== c12.2 (C12.2, isoform A) in Drosophila melanogaster [Q9W347] ==

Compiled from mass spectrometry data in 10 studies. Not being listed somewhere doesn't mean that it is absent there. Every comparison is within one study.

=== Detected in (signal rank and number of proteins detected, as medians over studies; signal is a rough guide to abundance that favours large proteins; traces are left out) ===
* S2R+ cells  rank 1200 of 4200 (1 study)
* head  rank 1700 of 5300 (3 studies, 720 to 2000)
* larva  rank 1900 of 5100 (2 studies, 1900 to 2000)
* prepupa  rank 2300 of 6900 (1 study)
* flight muscle  rank 1400 of 2200 (1 study)
* testis  rank 3500 of 5700 (1 study)

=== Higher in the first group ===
* POLγ exonuclease-deficient mtDNA mutator vs tamas wild-type control, in fat body of third instar Drosophila melanogaster larvae: 1.8-fold (n=4)
* P. entomophila infection (6 h) vs uninfected, in dissected guts of adult male Drosophila melanogaster: 2-fold (n=5)
* P. entomophila infection (16 h) vs uninfected, in dissected guts of adult male Drosophila melanogaster: 2.1-fold (n=5)
* P. entomophila infection (16 h) vs uninfected, in dissected guts of adult female Drosophila melanogaster: 2.3-fold (n=5)

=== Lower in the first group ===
* salm knockdown vs wild type, in indirect flight muscles of adult Drosophila melanogaster: 2.1-fold (n=2)

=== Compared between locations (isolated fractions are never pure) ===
* jump muscle vs flight muscle, in Drosophila melanogaster: 4.8-fold lower (n=2)